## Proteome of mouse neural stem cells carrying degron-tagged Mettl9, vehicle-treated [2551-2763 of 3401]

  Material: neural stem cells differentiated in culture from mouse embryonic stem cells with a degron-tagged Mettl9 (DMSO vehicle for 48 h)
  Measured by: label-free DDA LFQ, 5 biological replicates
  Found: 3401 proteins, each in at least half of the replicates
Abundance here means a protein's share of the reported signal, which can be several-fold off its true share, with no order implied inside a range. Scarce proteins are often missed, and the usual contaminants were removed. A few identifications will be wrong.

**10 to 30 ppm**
  Aagab (Alpha- and gamma-adaptin-binding protein p34) [Q8R2R3]
  Acadsb (Short/branched chain specific acyl-CoA dehydrogenase, mitochondrial) [Q9DBL1]
  Acbd6 (Acyl-CoA-binding domain-containing protein 6) [Q9D061]
  Acss2 (Acetyl-coenzyme A synthetase, cytoplasmic) [Q9QXG4]
  Acyp1 (Acylphosphatase-1) [P56376]
  Ak6 (Adenylate kinase isoenzyme 6) [Q8VCP8]
  Aldh16a1 (Aldehyde dehydrogenase family 16 member A1) [Q571I9]
  Anapc2 (Anaphase-promoting complex subunit 2) [Q8BZQ7]
  Apip (Methylthioribulose-1-phosphate dehydratase) [Q9WVQ5]
  Appl1 (DCC-interacting protein 13-alpha) [Q8K3H0]
  Arfip1 (Arfaptin-1) [G5E8V9]
  Arhgef1 (Rho guanine nucleotide exchange factor 1) [Q61210]
  Arl2 (ADP-ribosylation factor-like protein 2) [Q9D0J4]
  Arl2bp (ADP-ribosylation factor-like protein 2-binding protein) [Q9D385]
  Arl6 (ADP-ribosylation factor-like protein 6) [O88848]
  Arl6ip5 (PRA1 family protein 3) [Q8R5J9]
  Ate1 (Arginyl-tRNA--protein transferase 1) [Q9Z2A5]
  Atf7ip (Activating transcription factor 7-interacting protein 1) [Q7TT18]
  Atl2 (Atlastin-2) [Q6PA06]
  Atp13a1 (Endoplasmic reticulum transmembrane helix translocase) [Q9EPE9]
  Bnip1 (Vesicle transport protein SEC20) [Q6QD59]
  Bnip3l (BCL2/adenovirus E1B 19 kDa protein-interacting protein 3-like) [Q9Z2F7]
  Bod1 (Biorientation of chromosomes in cell division protein 1) [Q5SQY2]
  Bptf (Bromodomain PHD finger transcription factor) [E9Q6A7]
  Brd7 (Bromodomain-containing protein 7) [O88665]
  Brk1 (Protein BRICK1) [Q91VR8]
  Ca3 (Carbonic anhydrase 3) [P16015]
  Ccnh (Cyclin-H) [Q61458]
  Ccs (Copper chaperone for superoxide dismutase) [Q9WU84]
  Cdc26 (Anaphase-promoting complex subunit CDC26) [Q99JP4]
  Cdca8 (Borealin) [Q8BHX3]
  Cdk13 (Cyclin-dependent kinase 13) [Q69ZA1]
  Cenpv (Centromere protein V) [Q9CXS4]
  Cep76 (Centrosomal protein of 76 kDa) [Q0VEJ0]
  Chd7 (Chromodomain-helicase-DNA-binding protein 7) [A2AJK6]
  Chp1 (Calcineurin B homologous protein 1) [P61022]
  Ciao2b (Cytosolic iron-sulfur assembly component 2B) [Q9D187]
  Cip2a (Protein CIP2A) [Q8BWY9]
  Clpb (Mitochondrial disaggregase) [Q60649]
  Cnot8 (CCR4-NOT transcription complex subunit 8) [Q9D8X5]
  Coq9 (Ubiquinone biosynthesis protein COQ9, mitochondrial) [Q8K1Z0]
  Coro7 (Coronin-7) [Q9D2V7]
  Cox15 (Heme A synthase COX15) [Q8BJ03]
  Cttnbp2nl (CTTNBP2 N-terminal-like protein) [Q99LJ0]
  Cuedc2 (CUE domain-containing protein 2) [Q9CXX9]
  Daxx (Death domain-associated protein 6) [O35613]
  Dbt (Lipoamide acyltransferase component of branched-chain alpha-keto acid dehydrogenase complex, mitochondrial) [P53395]
  Ddx20 (Probable ATP-dependent RNA helicase DDX20) [Q9JJY4]
  Ddx50 (ATP-dependent RNA helicase DDX50) [Q99MJ9]
  Diaph1 (Protein diaphanous homolog 1) [O08808]
  Dido1 (Death-inducer obliterator 1) [Q8C9B9]
  Dip2b (Disco-interacting protein 2 homolog B) [Q3UH60]
  Dlg1 (Disks large homolog 1) [Q811D0]
  Dnaaf10 (Dynein axonemal assembly factor 10) [Q8BGF3]
  Dock11 (Dedicator of cytokinesis protein 11) [A2AF47]
  Drap1 (Dr1-associated corepressor) [Q9D6N5]
  Dst (Dystonin) [Q91ZU6]
  Dyrk1a (Dual specificity tyrosine-phosphorylation-regulated kinase 1A) [Q61214]
  Eefsec (Selenocysteine-specific elongation factor) [Q9JHW4]
  Eipr1 (EARP and GARP complex-interacting protein 1) [Q8K0G5]
  Emc3 (ER membrane protein complex subunit 3) [Q99KI3]
  Enpp3 (Ectonucleotide pyrophosphatase/phosphodiesterase family member 3) [Q6DYE8]
  Erlec1 (Endoplasmic reticulum lectin 1) [Q8VEH8]
  Esf1 (ESF1 homolog) [Q3V1V3]
  Fam136a (Protein FAM136A) [Q9CR98]
  Fnbp4 (Formin-binding protein 4) [Q6ZQ03]
  Fsd1l (FSD1-like protein) [Q8BYN5]
  Gga3 (ADP-ribosylation factor-binding protein GGA3) [Q8BMI3]
  Gkap1 (G kinase-anchoring protein 1) [Q9JMB0]
  Glipr2 (Golgi-associated plant pathogenesis-related protein 1) [Q9CYL5]
  Gna11/Gna14 (Guanine nucleotide-binding protein subunit alpha-11) [P21278]
  Golgb1 (Golgin B1) [E9QAH1]
  Gphn (Gephyrin) [Q8BUV3]
  Gtf3c2 (General transcription factor 3C polypeptide 2) [Q8BL74]
  Gtf3c3 (General transcription factor IIIC, polypeptide 3) [Q3TMP1]
  Gtf3c5 (General transcription factor 3C polypeptide 5) [Q8R2T8]
  Herc4 (Probable E3 ubiquitin-protein ligase HERC4) [Q6PAV2]
  Hook3 (Protein Hook homolog 3) [Q8BUK6]
  Hspa13 (Heat shock 70 kDa protein 13) [Q8BM72]
  Hspa1a/Hspa1b (Heat shock 70 kDa protein 1A) [Q61696]
  Hspbp1 (Hsp70-binding protein 1) [Q99P31]
  Ilk (Scaffold protein ILK) [O55222]
  Ints11 (Integrator complex subunit 11) [Q9CWS4]
  Ints12 (Integrator complex subunit 12) [Q9D168]
  Ints14 (Integrator complex subunit 14) [Q8R3P6]
  Iqgap2 (Ras GTPase-activating-like protein IQGAP2) [Q3UQ44]
  Itsn1 (Intersectin-1) [Q9Z0R4]
  Khdc4 (KH homology domain-containing protein 4) [Q3TCX3]
  Khdrbs3 (KH domain-containing, RNA-binding, signal transduction-associated protein 3) [Q9R226]
  Klc4 (Kinesin light chain 4) [Q9DBS5]
  Knstrn (Small kinetochore-associated protein) [Q9D9Z1]
  Kpna6 (Importin subunit alpha-7) [O35345]
  Lancl2 (LanC-like protein 2) [Q9JJK2]
  Lcmt1 (Leucine carboxyl methyltransferase 1) [A0A0U1RNF2]
  Lima1 (LIM domain and actin-binding protein 1) [Q9ERG0]
  Llph (Protein LLP homolog) [Q9D945]
  Lnpk (Endoplasmic reticulum junction formation protein lunapark) [Q7TQ95]
  Magt1 (Dolichyl-diphosphooligosaccharide--protein glycosyltransferase subunit MAGT1) [Q9CQY5]
  Map4k4 (non-specific serine/threonine protein kinase) [B2RUE8]
  Map7d1 (MAP7 domain-containing protein 1) [A2AJI0]
  Mapk3 (Mitogen-activated protein kinase 3) [Q63844]
  Mark2 (Serine/threonine-protein kinase MARK2) [Q05512]
  Mcm3ap (Germinal-center associated nuclear protein) [Q9WUU9]
  Med10 (Mediator of RNA polymerase II transcription subunit 10) [Q9CXU0]
  Med14 (Mediator of RNA polymerase II transcription subunit 14) [A2ABV5]
  Mettl2 (tRNA N(3)-cytidine methyltransferase METTL2) [Q8BMK1]
  Mms19 (MMS19 nucleotide excision repair protein homolog) [Q9D071]
  Mmut (Methylmalonyl-CoA mutase, mitochondrial) [P16332]
  Morc2a (ATPase MORC2A) [Q69ZX6]
  Morc3 (MORC family CW-type zinc finger protein 3) [F7BJB9]
  Mri1 (Methylthioribose-1-phosphate isomerase) [Q9CQT1]
  Mrpl19 (Large ribosomal subunit protein bL19m) [Q9D338]
  Mrpl46 (Large ribosomal subunit protein mL46) [Q9EQI8]
  Mrpl58 (Large ribosomal subunit protein mL62) [Q8R035]
  Mrps35 (Small ribosomal subunit protein mS35) [Q8BJZ4]
  Mt-Cyb (Cytochrome b) [P00158]
  Mtch1 (Mitochondrial carrier homolog 1) [Q791T5]
  Myo5a (Unconventional myosin-Va) [Q99104]
  Nanp (N-acylneuraminate-9-phosphatase) [Q9CPT3]
  Ncor1 (Nuclear receptor corepressor 1) [Q60974]
  Ncstn (Nicastrin) [P57716]
  Ndc80 (Kinetochore protein NDC80 homolog) [Q9D0F1]
  Nde1 (Nuclear distribution protein nudE homolog 1) [Q9CZA6]
  Ndufa12 (NADH dehydrogenase [ubiquinone] 1 alpha subcomplex subunit 12) [Q7TMF3]
  Necap1 (Adaptin ear-binding coat-associated protein 1) [Q9CR95]
  Nek3 (Serine/threonine-protein kinase Nek3) [Q9R0A5]
  Nop9 (Nucleolar protein 9) [Q8BMC4]
  Nptn (Neuroplastin) [P97300]
  Nt5c2 (Cytosolic purine 5'-nucleotidase) [Q3V1L4]
  Nup88 (Nuclear pore complex protein Nup88) [Q8CEC0]
  Ormdl3 (ORM1-like protein 3) [Q9CPZ6]
  Osgep (tRNA N6-adenosine threonylcarbamoyltransferase) [Q8BWU5]
  Patz1 (POZ (BTB) and AT hook-containing zinc finger 1) [Q5NBY9]
  Pck2 (Phosphoenolpyruvate carboxykinase [GTP], mitochondrial) [Q8BH04]
  Pdlim5 (PDZ and LIM domain protein 5) [Q8CI51]
  Peg3 (Paternally-expressed gene 3 protein) [Q3URU2]
  Pex14 (Peroxisomal membrane protein PEX14) [Q9R0A0]
  Pgm2 (Phosphopentomutase) [Q7TSV4]
  Plxnb2 (Plexin-B2) [B2RXS4]
  Pml (Protein PML) [Q60953]
  Podxl (Podocalyxin) [Q9R0M4]
  Poglut1 (Protein O-glucosyltransferase 1) [Q8BYB9]
  Poglut2 (Protein O-glucosyltransferase 2) [Q9JHP7]
  Pogz (Pogo transposable element with ZNF domain) [Q8BZH4]
  Polr1e (DNA-directed RNA polymerase I subunit RPA49) [Q8K202]
  Pou3f2 (POU domain, class 3, transcription factor 2) [P31360]
  Ppa2 (Inorganic pyrophosphatase 2, mitochondrial) [Q91VM9]
  Ppp1r10 (Serine/threonine-protein phosphatase 1 regulatory subunit 10) [Q80W00]
  Ppp1r11 (E3 ubiquitin-protein ligase PPP1R11) [Q8K1L5]
  Ppp4r1 (Serine/threonine-protein phosphatase 4 regulatory subunit 1) [Q8K2V1]
  Ppp6c (Serine/threonine-protein phosphatase 6 catalytic subunit) [Q9CQR6]
  Ppp6r1 (Serine/threonine-protein phosphatase 6 regulatory subunit 1) [Q7TSI3]
  Prc1 (Protein regulator of cytokinesis 1) [Q99K43]
  Prkacb (cAMP-dependent protein kinase catalytic subunit beta) [P68181]
  Prmt3 (Protein arginine N-methyltransferase 3) [Q922H1]
  Prmt7 (Protein arginine N-methyltransferase 7) [Q922X9]
  Psmg3 (Proteasome assembly chaperone 3) [Q9CZH3]
  Ptpn12 (Tyrosine-protein phosphatase non-receptor type 12) [P35831]
  Pum2 (Pumilio homolog 2) [Q80U58]
  Pwwp3a (PWWP domain-containing DNA repair factor 3A) [Q6DID5]
  Pxdn (Peroxidasin homolog) [Q3UQ28]
  Qser1 (Glutamine and serine-rich protein 1) [A0A338P6K9]
  Rap1gds1 (Rap1 GTPase-GDP dissociation stimulator 1) [E9Q912]
  Rbfox2/Rbfox1 (RNA binding protein fox-1 homolog 2) [Q8BP71]
  Rbm15b (Putative RNA-binding protein 15B) [Q6PHZ5]
  Rbm5 (RNA-binding protein 5) [Q91YE7]
  Reps1 (RalBP1-associated Eps domain-containing protein 1) [O54916]
  Rhot1 (Mitochondrial Rho GTPase 1) [Q8BG51]
  Rida (2-iminobutanoate/2-iminopropanoate deaminase) [P52760]
  Riox2 (Ribosomal oxygenase 2) [Q8CD15]
  Rnf214 (RING finger protein 214) [Q8BFU3]
  Rngtt (mRNA-capping enzyme) [O55236]
  Rpap3 (RNA polymerase II-associated protein 3) [Q9D706]
  Rpf1 (Ribosome production factor 1) [Q7TND5]
  Rsf1 (Remodeling and spacing factor 1) [E9PWW9]
  Rsrc1 (Serine/Arginine-related protein 53) [Q9DBU6]
  Scaf8 (SR-related and CTD-associated factor 8) [Q6DID3]
  Sco1 (Protein SCO1 homolog, mitochondrial) [Q5SUC9]
  Sdhaf2 (Succinate dehydrogenase assembly factor 2, mitochondrial) [Q8C6I2]
  Selenon (Selenoprotein N) [D3Z2R5]
  Slc7a5 (Large neutral amino acids transporter small subunit 1) [Q9Z127]
  Spout1 (28S rRNA (uridine-N(3))-methyltransferase) [Q3UHX9]
  Srbd1 (S1 RNA-binding domain-containing protein 1) [Q497V5]
  Sugp1 (SURP and G-patch domain-containing protein 1) [Q8CH02]
  Surf2 (Surfeit locus protein 2) [P09926]
  Syne2 (Nesprin-2) [Q6ZWQ0]
  Tacc3 (Transforming acidic coiled-coil-containing protein 3) [Q9JJ11]
  Tbl2 (Transducin beta-like protein 2) [Q9R099]
  Tcaf1 (TRPM8 channel-associated factor 1) [Q8BNE1]
  Tdp1 (Tyrosyl-DNA phosphodiesterase 1) [Q8BJ37]
  Thada (tRNA (32-2'-O)-methyltransferase regulator THADA) [A8C756]
  Thoc2 (THO complex subunit 2) [B1AZI6]
  Timm17b (Mitochondrial import inner membrane translocase subunit Tim17-B) [Q9Z0V7]
  Tm9sf2 (Transmembrane 9 superfamily member 2) [P58021]
  Tmod3 (Tropomodulin-3) [Q9JHJ0]
  Tmsb15b1 (Thymosin beta) [A2AF33]
  Tmx2 (Thioredoxin-related transmembrane protein 2) [Q9D710]
  Tnks2 (Poly [ADP-ribose] polymerase tankyrase-2) [Q3UES3]
  Tnpo2 (Transportin-2) [Q99LG2]
  Tpmt (Thiopurine S-methyltransferase) [O55060]
  Trip13 (Pachytene checkpoint protein 2 homolog) [Q3UA06]
  Trmt1 (tRNA (guanine(26)-N(2))-dimethyltransferase) [Q3TX08]
  Ube2a (Ubiquitin-conjugating enzyme E2 A) [Q9Z255]
  Urb2 (URB2 ribosome biogenesis 2 homolog (S. cerevisiae)) [G3UX45]
  Usp28 (Ubiquitin carboxyl-terminal hydrolase 28) [Q5I043]
  Vinac1 (Vinculin/alpha-catenin family member 1) [A2AP89]
  Wac (WW domain-containing adapter protein with coiled-coil) [Q924H7]
  Wipi2 (WD repeat domain phosphoinositide-interacting protein 2) [Q80W47]
  Ylpm1 (YLP motif-containing protein 1) [Q9R0I7]
  Zc3hc1 (Zinc finger C3HC-type protein 1) [Q80YV2]
  Zcchc8 (Zinc finger CCHC domain-containing protein 8) [Q9CYA6]
  Znf281 (Zinc finger protein 281) [Q99LI5]
  Znf830 (Zinc finger protein 830) [Q8R1N0]